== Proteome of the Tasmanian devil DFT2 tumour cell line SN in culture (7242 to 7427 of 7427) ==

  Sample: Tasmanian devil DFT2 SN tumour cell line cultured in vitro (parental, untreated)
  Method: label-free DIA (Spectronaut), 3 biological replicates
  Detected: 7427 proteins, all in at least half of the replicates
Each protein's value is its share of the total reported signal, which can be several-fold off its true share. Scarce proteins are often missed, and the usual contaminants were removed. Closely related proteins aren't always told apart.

{"Symbol": "ACOT11", "Description": "Acyl-CoA thioesterase 11", "Amount (ppm)": 1.6, "Seen in": "3/3"}
{"Symbol": "SCUBE3", "Description": "Signal peptide, CUB domain and EGF like domain containing 3", "Amount (ppm)": 1.6, "Seen in": "3/3"}
{"Symbol": "BLOC1S5", "Description": "Biogenesis of lysosome-related organelles complex 1 subunit 5", "Amount (ppm)": 1.6, "Seen in": "3/3"}
{"Symbol": "MEAK7", "Description": "TLDc domain-containing protein", "Amount (ppm)": 1.6, "Seen in": "2/3"}
{"Symbol": "FZD1", "Description": "Frizzled class receptor 1", "Amount (ppm)": 1.6, "Seen in": "2/3"}
{"Symbol": "GATAD1", "Description": "GATA zinc finger domain-containing protein 1", "Amount (ppm)": 1.6, "Seen in": "2/3"}
{"Symbol": "SCAPER", "Description": "S-phase cyclin A associated protein in the ER", "Amount (ppm)": 1.6, "Seen in": "3/3"}
{"Symbol": "NR4A2", "Description": "Nuclear receptor subfamily 4 group A member 2", "Amount (ppm)": 1.6, "Seen in": "3/3"}
{"Symbol": "A0A7N4NFJ0", "Description": "Calx-beta domain-containing protein", "Amount (ppm)": 1.5, "Seen in": "2/3"}
{"Symbol": "ZFHX4", "Description": "Zinc finger homeobox 4", "Amount (ppm)": 1.5, "Seen in": "2/3"}
{"Symbol": "CCDC88C", "Description": "Coiled-coil domain containing 88C", "Amount (ppm)": 1.5, "Seen in": "2/3"}
{"Symbol": "EGR3", "Description": "Early growth response 3", "Amount (ppm)": 1.5, "Seen in": "2/3"}
{"Symbol": "PARVG", "Description": "Parvin gamma", "Amount (ppm)": 1.5, "Seen in": "3/3"}
{"Symbol": "SNX13", "Description": "Sorting nexin 13", "Amount (ppm)": 1.5, "Seen in": "3/3"}
{"Symbol": "RCHY1", "Description": "Ring finger and CHY zinc finger domain containing 1", "Amount (ppm)": 1.5, "Seen in": "3/3"}
{"Symbol": "KLHL41", "Description": "Kelch like family member 41", "Amount (ppm)": 1.5, "Seen in": "2/3"}
{"Symbol": "PHF1", "Description": "PHD finger protein 1", "Amount (ppm)": 1.5, "Seen in": "3/3"}
{"Symbol": "PIBF1", "Description": "Progesterone immunomodulatory binding factor 1", "Amount (ppm)": 1.5, "Seen in": "2/3"}
{"Symbol": "MID2", "Description": "RING-type E3 ubiquitin transferase", "Amount (ppm)": 1.5, "Seen in": "3/3"}
{"Symbol": "CERK", "Description": "DAGKc domain-containing protein", "Amount (ppm)": 1.5, "Seen in": "3/3"}
{"Symbol": "NECTIN3", "Description": "Nectin cell adhesion molecule 3", "Amount (ppm)": 1.5, "Seen in": "2/3"}
{"Symbol": "IFRD1", "Description": "Interferon related developmental regulator 1", "Amount (ppm)": 1.5, "Seen in": "2/3"}
{"Symbol": "SLC35D1", "Description": "Solute carrier family 35 member D1", "Amount (ppm)": 1.5, "Seen in": "2/3"}
{"Symbol": "PID1", "Description": "Phosphotyrosine interaction domain containing 1", "Amount (ppm)": 1.5, "Seen in": "2/3"}
{"Symbol": "TP53", "Description": "Cellular tumor antigen p53", "Amount (ppm)": 1.5, "Seen in": "3/3"}
{"Symbol": "HMGA1", "Description": "High mobility group AT-hook 1", "Amount (ppm)": 1.5, "Seen in": "3/3"}
{"Symbol": "MEX3A", "Description": "Mex-3 RNA binding family member A", "Amount (ppm)": 1.5, "Seen in": "2/3"}
{"Symbol": "ICE2", "Description": "Interactor of little elongation complex ELL subunit 2", "Amount (ppm)": 1.5, "Seen in": "3/3"}
{"Symbol": "MTMR12", "Description": "Myotubularin related protein 12", "Amount (ppm)": 1.5, "Seen in": "2/3"}
{"Symbol": "N4BP2", "Description": "NEDD4 binding protein 2", "Amount (ppm)": 1.4, "Seen in": "2/3"}
{"Symbol": "CDK8", "Description": "Cyclin dependent kinase 8", "Amount (ppm)": 1.4, "Seen in": "3/3"}
{"Symbol": "ERCC6", "Description": "ERCC excision repair 6, chromatin remodeling factor", "Amount (ppm)": 1.4, "Seen in": "2/3"}
{"Symbol": "ABHD2", "Description": "Abhydrolase domain containing 2, acylglycerol lipase", "Amount (ppm)": 1.4, "Seen in": "3/3"}
{"Symbol": "SCAI", "Description": "Suppressor of cancer cell invasion", "Amount (ppm)": 1.4, "Seen in": "3/3"}
{"Symbol": "EAPP", "Description": "E2F associated phosphoprotein", "Amount (ppm)": 1.4, "Seen in": "2/3"}
{"Symbol": "TDRP", "Description": "Testis development related protein", "Amount (ppm)": 1.4, "Seen in": "3/3"}
{"Symbol": "IRAK1", "Description": "Interleukin 1 receptor associated kinase 1", "Amount (ppm)": 1.4, "Seen in": "3/3"}
{"Symbol": "PLEKHA3", "Description": "Pleckstrin homology domain containing A3", "Amount (ppm)": 1.4, "Seen in": "2/3"}
{"Symbol": "MAP2K5", "Description": "Mitogen-activated protein kinase kinase 5", "Amount (ppm)": 1.4, "Seen in": "3/3"}
{"Symbol": "NSUN6", "Description": "NOP2/Sun RNA methyltransferase 6", "Amount (ppm)": 1.4, "Seen in": "3/3"}
{"Symbol": "ADCY3", "Description": "Adenylate cyclase type 3", "Amount (ppm)": 1.4, "Seen in": "2/3"}
{"Symbol": "CAPN15", "Description": "Calpain 15", "Amount (ppm)": 1.4, "Seen in": "3/3"}
{"Symbol": "PPDPF", "Description": "Pancreatic progenitor cell differentiation and proliferation factor", "Amount (ppm)": 1.4, "Seen in": "3/3"}
{"Symbol": "SIRPA", "Description": "Ig-like domain-containing protein", "Amount (ppm)": 1.4, "Seen in": "2/3"}
{"Symbol": "TRPS1", "Description": "Transcriptional repressor GATA binding 1", "Amount (ppm)": 1.4, "Seen in": "3/3"}
{"Symbol": "FASTKD1", "Description": "FAST kinase domains 1", "Amount (ppm)": 1.4, "Seen in": "3/3"}
{"Symbol": "SIRT3", "Description": "Sirtuin 3", "Amount (ppm)": 1.4, "Seen in": "3/3"}
{"Symbol": "LOC111720302", "Description": "C2H2-type domain-containing protein", "Amount (ppm)": 1.4, "Seen in": "3/3"}
{"Symbol": "HMGCR", "Description": "3-hydroxy-3-methylglutaryl coenzyme A reductase", "Amount (ppm)": 1.4, "Seen in": "2/3"}
{"Symbol": "SLC6A6", "Description": "Transporter", "Amount (ppm)": 1.4, "Seen in": "3/3"}
{"Symbol": "TECPR1", "Description": "Tectonin beta-propeller repeat-containing protein 1", "Amount (ppm)": 1.4, "Seen in": "2/3"}
{"Symbol": "MTF2", "Description": "PHD-type domain-containing protein", "Amount (ppm)": 1.3, "Seen in": "3/3"}
{"Symbol": "RUSC2", "Description": "RUN and SH3 domain containing 2", "Amount (ppm)": 1.3, "Seen in": "3/3"}
{"Symbol": "GLI3", "Description": "GLI family zinc finger 3", "Amount (ppm)": 1.3, "Seen in": "3/3"}
{"Symbol": "MITF", "Description": "Melanocyte inducing transcription factor", "Amount (ppm)": 1.3, "Seen in": "3/3"}
{"Symbol": "SLC25A38", "Description": "Mitochondrial glycine transporter", "Amount (ppm)": 1.3, "Seen in": "3/3"}
{"Symbol": "ZBTB11", "Description": "Zinc finger and BTB domain containing 11", "Amount (ppm)": 1.3, "Seen in": "3/3"}
{"Symbol": "IFT43", "Description": "Intraflagellar transport 43", "Amount (ppm)": 1.3, "Seen in": "2/3"}
{"Symbol": "EVI5", "Description": "Ecotropic viral integration site 5", "Amount (ppm)": 1.3, "Seen in": "3/3"}
{"Symbol": "TAF8", "Description": "Transcription initiation factor TFIID subunit 8", "Amount (ppm)": 1.3, "Seen in": "3/3"}
{"Symbol": "CYFIP2", "Description": "Cytoplasmic FMR1-interacting protein", "Amount (ppm)": 1.3, "Seen in": "2/3"}
{"Symbol": "SMYD4", "Description": "SET and MYND domain-containing protein 4", "Amount (ppm)": 1.3, "Seen in": "3/3"}
{"Symbol": "MIGA1", "Description": "Mitoguardin 1", "Amount (ppm)": 1.3, "Seen in": "2/3"}
{"Symbol": "RAB3IP", "Description": "GDP/GTP exchange factor Sec2 N-terminal domain-containing protein", "Amount (ppm)": 1.3, "Seen in": "2/3"}
{"Symbol": "SPRY2", "Description": "Protein sprouty homolog 2", "Amount (ppm)": 1.3, "Seen in": "2/3"}
{"Symbol": "TMCO3", "Description": "Transmembrane and coiled-coil domains 3", "Amount (ppm)": 1.3, "Seen in": "3/3"}
{"Symbol": "SEMA4B", "Description": "Semaphorin 4B", "Amount (ppm)": 1.2, "Seen in": "3/3"}
{"Symbol": "DYNC2I2", "Description": "Dynein 2 intermediate chain 2", "Amount (ppm)": 1.2, "Seen in": "2/3"}
{"Symbol": "TMEM141", "Description": "Transmembrane protein 141", "Amount (ppm)": 1.2, "Seen in": "3/3"}
{"Symbol": "CEP78", "Description": "Centrosomal protein 78", "Amount (ppm)": 1.2, "Seen in": "3/3"}
{"Symbol": "LOC100929268", "Description": "Uncharacterized protein", "Amount (ppm)": 1.2, "Seen in": "3/3"}
{"Symbol": "G3VG02", "Description": "Uncharacterized protein", "Amount (ppm)": 1.2, "Seen in": "2/3"}
{"Symbol": "ZC3H10", "Description": "Zinc finger CCCH-type containing 10", "Amount (ppm)": 1.2, "Seen in": "2/3"}
{"Symbol": "B4GALT5", "Description": "Beta-1,4-galactosyltransferase", "Amount (ppm)": 1.2, "Seen in": "2/3"}
{"Symbol": "RPL29", "Description": "Large ribosomal subunit protein eL29", "Amount (ppm)": 1.2, "Seen in": "3/3"}
{"Symbol": "MAPKBP1", "Description": "Mitogen-activated protein kinase binding protein 1", "Amount (ppm)": 1.2, "Seen in": "2/3"}
{"Symbol": "PDE2A", "Description": "Phosphodiesterase", "Amount (ppm)": 1.2, "Seen in": "2/3"}
{"Symbol": "FBH1", "Description": "DNA 3'-5' helicase", "Amount (ppm)": 1.2, "Seen in": "2/3"}
{"Symbol": "FAM20C", "Description": "FAM20 C-terminal domain-containing protein", "Amount (ppm)": 1.2, "Seen in": "2/3"}
{"Symbol": "BTBD9", "Description": "BTB/POZ domain-containing protein 9", "Amount (ppm)": 1.2, "Seen in": "3/3"}
{"Symbol": "TCP11L2", "Description": "T-complex 11 like 2", "Amount (ppm)": 1.2, "Seen in": "2/3"}
{"Symbol": "MRGPRF", "Description": "MAS related GPR family member F", "Amount (ppm)": 1.2, "Seen in": "2/3"}
{"Symbol": "SS18L1", "Description": "Uncharacterized protein", "Amount (ppm)": 1.2, "Seen in": "3/3"}
{"Symbol": "KCTD7", "Description": "BTB domain-containing protein", "Amount (ppm)": 1.2, "Seen in": "3/3"}
{"Symbol": "NDOR1", "Description": "NADPH-dependent diflavin oxidoreductase 1", "Amount (ppm)": 1.2, "Seen in": "2/3"}
{"Symbol": "STK16", "Description": "Serine/threonine kinase 16", "Amount (ppm)": 1.2, "Seen in": "3/3"}
{"Symbol": "CENPO", "Description": "Centromere protein O", "Amount (ppm)": 1.2, "Seen in": "3/3"}
{"Symbol": "A0A7N4P0P1", "Description": "C2H2-type domain-containing protein", "Amount (ppm)": 1.2, "Seen in": "3/3"}
{"Symbol": "DALRD3", "Description": "DALR anticodon binding domain containing 3", "Amount (ppm)": 1.1, "Seen in": "2/3"}
{"Symbol": "TMEM61", "Description": "Transmembrane protein 61", "Amount (ppm)": 1.1, "Seen in": "2/3"}
{"Symbol": "PPP1R15B", "Description": "Protein phosphatase 1 regulatory subunit 15B", "Amount (ppm)": 1.1, "Seen in": "2/3"}
{"Symbol": "DHX32", "Description": "DEAH-box helicase 32 (putative)", "Amount (ppm)": 1.1, "Seen in": "3/3"}
{"Symbol": "ESRRA", "Description": "Estrogen related receptor alpha", "Amount (ppm)": 1.1, "Seen in": "3/3"}
{"Symbol": "CPTP", "Description": "Ceramide-1-phosphate transfer protein", "Amount (ppm)": 1.1, "Seen in": "2/3"}
{"Symbol": "C9orf85", "Description": "Chromosome 9 open reading frame 85", "Amount (ppm)": 1.1, "Seen in": "2/3"}
{"Symbol": "ERCC8", "Description": "ERCC excision repair 8, CSA ubiquitin ligase complex subunit", "Amount (ppm)": 1.1, "Seen in": "3/3"}
{"Symbol": "WIPF2", "Description": "WAS/WASL interacting protein family member 2", "Amount (ppm)": 1.1, "Seen in": "2/3"}
{"Symbol": "ZC3H12A", "Description": "Zinc finger CCCH-type containing 12A", "Amount (ppm)": 1, "Seen in": "2/3"}
{"Symbol": "TCTN3", "Description": "Tectonic domain-containing protein", "Amount (ppm)": 1, "Seen in": "3/3"}
{"Symbol": "LOC111720241", "Description": "G-protein coupled receptors family 1 profile domain-containing protein", "Amount (ppm)": 1, "Seen in": "2/3"}
{"Symbol": "DPP10", "Description": "Dipeptidyl peptidase like 10", "Amount (ppm)": 1, "Seen in": "2/3"}
{"Symbol": "ICE1", "Description": "Little elongation complex subunit 1", "Amount (ppm)": 1, "Seen in": "2/3"}
{"Symbol": "WWC2", "Description": "WW and C2 domain containing 2", "Amount (ppm)": 1, "Seen in": "2/3"}
{"Symbol": "ZNF629", "Description": "Zinc finger protein 629", "Amount (ppm)": 1, "Seen in": "3/3"}
{"Symbol": "LOC100928454", "Description": "Zinc finger protein 2 homolog", "Amount (ppm)": 1, "Seen in": "3/3"}
{"Symbol": "LOC100913555", "Description": "RAS like family 11 member A", "Amount (ppm)": 1, "Seen in": "2/3"}
{"Symbol": "THNSL2", "Description": "Threonine synthase-like 2", "Amount (ppm)": 0.99, "Seen in": "2/3"}
{"Symbol": "PLCD3", "Description": "Phosphoinositide phospholipase C", "Amount (ppm)": 0.98, "Seen in": "3/3"}
{"Symbol": "TNFRSF21", "Description": "TNF receptor superfamily member 21", "Amount (ppm)": 0.98, "Seen in": "3/3"}
{"Symbol": "MMP19", "Description": "Matrix metallopeptidase 19", "Amount (ppm)": 0.97, "Seen in": "2/3"}
{"Symbol": "PCBD1", "Description": "4a-hydroxytetrahydrobiopterin dehydratase", "Amount (ppm)": 0.97, "Seen in": "3/3"}
{"Symbol": "RTKN2", "Description": "Rhotekin 2", "Amount (ppm)": 0.97, "Seen in": "2/3"}
{"Symbol": "ITPRIPL1", "Description": "ITPRIP like 1", "Amount (ppm)": 0.95, "Seen in": "2/3"}
{"Symbol": "RMND5B", "Description": "RING-type E3 ubiquitin transferase", "Amount (ppm)": 0.95, "Seen in": "3/3"}
{"Symbol": "C19orf53", "Description": "Chromosome 19 open reading frame 53", "Amount (ppm)": 0.95, "Seen in": "3/3"}
{"Symbol": "NBEAL2", "Description": "Neurobeachin like 2", "Amount (ppm)": 0.94, "Seen in": "2/3"}
{"Symbol": "DDX11", "Description": "Helicase ATP-binding domain-containing protein", "Amount (ppm)": 0.94, "Seen in": "3/3"}
{"Symbol": "BRWD3", "Description": "Bromodomain and WD repeat domain containing 3", "Amount (ppm)": 0.93, "Seen in": "3/3"}
{"Symbol": "TLNRD1", "Description": "Talin rod domain containing 1", "Amount (ppm)": 0.91, "Seen in": "3/3"}
{"Symbol": "SMCO3", "Description": "Single-pass membrane protein with coiled-coil domains 3", "Amount (ppm)": 0.91, "Seen in": "3/3"}
{"Symbol": "KIF5C", "Description": "Kinesin-like protein", "Amount (ppm)": 0.9, "Seen in": "3/3"}
{"Symbol": "RCCD1", "Description": "RCC1 domain containing 1", "Amount (ppm)": 0.9, "Seen in": "2/3"}
{"Symbol": "NEDD4L", "Description": "HECT-type E3 ubiquitin transferase", "Amount (ppm)": 0.9, "Seen in": "3/3"}
{"Symbol": "FLT4", "Description": "Vascular endothelial growth factor receptor 3", "Amount (ppm)": 0.89, "Seen in": "2/3"}
{"Symbol": "KLHL5", "Description": "Kelch like family member 5", "Amount (ppm)": 0.89, "Seen in": "2/3"}
{"Symbol": "PIGM", "Description": "GPI mannosyltransferase 1", "Amount (ppm)": 0.86, "Seen in": "2/3"}
{"Symbol": "IDNK", "Description": "Gluconokinase", "Amount (ppm)": 0.86, "Seen in": "3/3"}
{"Symbol": "WNK4", "Description": "non-specific serine/threonine protein kinase", "Amount (ppm)": 0.85, "Seen in": "3/3"}
{"Symbol": "TXNL4B", "Description": "Thioredoxin like 4B", "Amount (ppm)": 0.83, "Seen in": "2/3"}
{"Symbol": "LOC100920600", "Description": "Uncharacterized protein", "Amount (ppm)": 0.81, "Seen in": "2/3"}
{"Symbol": "FSTL3", "Description": "Follistatin like 3", "Amount (ppm)": 0.8, "Seen in": "3/3"}
{"Symbol": "CCDC85B", "Description": "Coiled-coil domain containing 85B", "Amount (ppm)": 0.79, "Seen in": "2/3"}
{"Symbol": "DOCK10", "Description": "Dedicator of cytokinesis 10", "Amount (ppm)": 0.78, "Seen in": "2/3"}
{"Symbol": "P3H3", "Description": "procollagen-proline 3-dioxygenase", "Amount (ppm)": 0.77, "Seen in": "2/3"}
{"Symbol": "ZNF3", "Description": "Zinc finger protein 3", "Amount (ppm)": 0.77, "Seen in": "3/3"}
{"Symbol": "SRGAP3", "Description": "SLIT-ROBO Rho GTPase activating protein 3", "Amount (ppm)": 0.76, "Seen in": "2/3"}
{"Symbol": "CORO2A", "Description": "Coronin", "Amount (ppm)": 0.76, "Seen in": "3/3"}
{"Symbol": "USP32", "Description": "Ubiquitin carboxyl-terminal hydrolase 15", "Amount (ppm)": 0.75, "Seen in": "2/3"}
{"Symbol": "MLX", "Description": "BHLH domain-containing protein", "Amount (ppm)": 0.74, "Seen in": "3/3"}
{"Symbol": "GSAP", "Description": "Gamma-secretase activating protein", "Amount (ppm)": 0.73, "Seen in": "2/3"}
{"Symbol": "MARCHF7", "Description": "Membrane associated ring-CH-type finger 7", "Amount (ppm)": 0.73, "Seen in": "3/3"}
{"Symbol": "LOC100917562", "Description": "C2H2-type domain-containing protein", "Amount (ppm)": 0.72, "Seen in": "3/3"}
{"Symbol": "ZDHHC8", "Description": "Palmitoyltransferase", "Amount (ppm)": 0.72, "Seen in": "2/3"}
{"Symbol": "GASK1B", "Description": "Golgi associated kinase 1B", "Amount (ppm)": 0.68, "Seen in": "2/3"}
{"Symbol": "ZNF131", "Description": "Zinc finger protein 131", "Amount (ppm)": 0.68, "Seen in": "3/3"}
{"Symbol": "EFEMP2", "Description": "EGF containing fibulin extracellular matrix protein 2", "Amount (ppm)": 0.65, "Seen in": "2/3"}
{"Symbol": "LOC105749456", "Description": "Zinc finger protein 420-like", "Amount (ppm)": 0.65, "Seen in": "2/3"}
{"Symbol": "KDM6B", "Description": "[histone H3]-trimethyl-L-lysine(27) demethylase", "Amount (ppm)": 0.62, "Seen in": "2/3"}
{"Symbol": "SVEP1", "Description": "Sushi, von Willebrand factor type A, EGF and pentraxin domain containing 1", "Amount (ppm)": 0.61, "Seen in": "2/3"}
{"Symbol": "SERPINA6", "Description": "Serpin domain-containing protein", "Amount (ppm)": 0.61, "Seen in": "2/3"}
{"Symbol": "EGR2", "Description": "Early growth response 2", "Amount (ppm)": 0.59, "Seen in": "2/3"}
{"Symbol": "TMCO4", "Description": "Transmembrane and coiled-coil domains 4", "Amount (ppm)": 0.59, "Seen in": "2/3"}
{"Symbol": "LOC100919053", "Description": "Zinc finger protein 420-like", "Amount (ppm)": 0.59, "Seen in": "2/3"}
{"Symbol": "FBXO21", "Description": "F-box protein 21", "Amount (ppm)": 0.58, "Seen in": "2/3"}
{"Symbol": "CACNB2", "Description": "Voltage-dependent L-type calcium channel subunit beta-2", "Amount (ppm)": 0.56, "Seen in": "2/3"}
{"Symbol": "ULK2", "Description": "non-specific serine/threonine protein kinase", "Amount (ppm)": 0.55, "Seen in": "3/3"}
{"Symbol": "FAM133B", "Description": "Family with sequence similarity 133 member B", "Amount (ppm)": 0.54, "Seen in": "2/3"}
{"Symbol": "AATK", "Description": "Apoptosis associated tyrosine kinase", "Amount (ppm)": 0.52, "Seen in": "2/3"}
{"Symbol": "NT5DC2", "Description": "5'-nucleotidase domain containing 2", "Amount (ppm)": 0.5, "Seen in": "2/3"}
{"Symbol": "C9orf72", "Description": "C9orf72-SMCR8 complex subunit", "Amount (ppm)": 0.5, "Seen in": "3/3"}
{"Symbol": "RBM44", "Description": "TTC3/DZIP3/RBM44-like helical domain-containing protein", "Amount (ppm)": 0.48, "Seen in": "2/3"}
{"Symbol": "ZNF865", "Description": "Zinc finger protein 865", "Amount (ppm)": 0.47, "Seen in": "3/3"}
{"Symbol": "ADGRA3", "Description": "Adhesion G protein-coupled receptor A3", "Amount (ppm)": 0.46, "Seen in": "2/3"}
{"Symbol": "TOMM40L", "Description": "Translocase of outer mitochondrial membrane 40 like", "Amount (ppm)": 0.45, "Seen in": "2/3"}
{"Symbol": "FKTN", "Description": "Fukutin", "Amount (ppm)": 0.45, "Seen in": "2/3"}
{"Symbol": "SH2D6", "Description": "SH2 domain-containing protein", "Amount (ppm)": 0.45, "Seen in": "2/3"}
{"Symbol": "MIB2", "Description": "RING-type E3 ubiquitin transferase", "Amount (ppm)": 0.45, "Seen in": "2/3"}
{"Symbol": "ODF2L", "Description": "Outer dense fiber of sperm tails 2 like", "Amount (ppm)": 0.43, "Seen in": "2/3"}
{"Symbol": "SLC35E3", "Description": "Solute carrier family 35 member E3", "Amount (ppm)": 0.43, "Seen in": "3/3"}
{"Symbol": "CIZ1", "Description": "Matrin-type domain-containing protein", "Amount (ppm)": 0.42, "Seen in": "2/3"}
{"Symbol": "LOC116422686", "Description": "Uncharacterized protein", "Amount (ppm)": 0.42, "Seen in": "2/3"}
{"Symbol": "SLC2A4", "Description": "Solute carrier family 2, facilitated glucose transporter member 4", "Amount (ppm)": 0.42, "Seen in": "2/3"}
{"Symbol": "G3W738", "Description": "Uncharacterized protein", "Amount (ppm)": 0.41, "Seen in": "3/3"}
{"Symbol": "MBTPS1", "Description": "Membrane bound transcription factor peptidase, site 1", "Amount (ppm)": 0.41, "Seen in": "3/3"}
{"Symbol": "BRCA2", "Description": "Tower domain-containing protein", "Amount (ppm)": 0.36, "Seen in": "2/3"}
{"Symbol": "FOXF1", "Description": "Forkhead box F1", "Amount (ppm)": 0.34, "Seen in": "2/3"}
{"Symbol": "MICU3", "Description": "Mitochondrial calcium uptake family member 3", "Amount (ppm)": 0.33, "Seen in": "2/3"}
{"Symbol": "TMEM94", "Description": "Transmembrane protein 94", "Amount (ppm)": 0.31, "Seen in": "3/3"}
{"Symbol": "ITPR1", "Description": "Inositol 1,4,5-trisphosphate receptor type 1", "Amount (ppm)": 0.29, "Seen in": "2/3"}
{"Symbol": "DEF6", "Description": "Zinc finger protein 76", "Amount (ppm)": 0.28, "Seen in": "2/3"}
{"Symbol": "FGD3", "Description": "FYVE, RhoGEF and PH domain containing 3", "Amount (ppm)": 0.22, "Seen in": "3/3"}
{"Symbol": "E4F1", "Description": "E4F transcription factor 1", "Amount (ppm)": 0.22, "Seen in": "2/3"}
{"Symbol": "ZNF219", "Description": "Zinc finger protein 219", "Amount (ppm)": 0.22, "Seen in": "3/3"}
{"Symbol": "MAMDC2", "Description": "MAM domain containing 2", "Amount (ppm)": 0.18, "Seen in": "2/3"}
{"Symbol": "ADAMTS2", "Description": "ADAM metallopeptidase with thrombospondin type 1 motif 2", "Amount (ppm)": 0.12, "Seen in": "2/3"}
{"Symbol": "GLI2", "Description": "GLI family zinc finger 2", "Amount (ppm)": 0.057, "Seen in": "2/3"}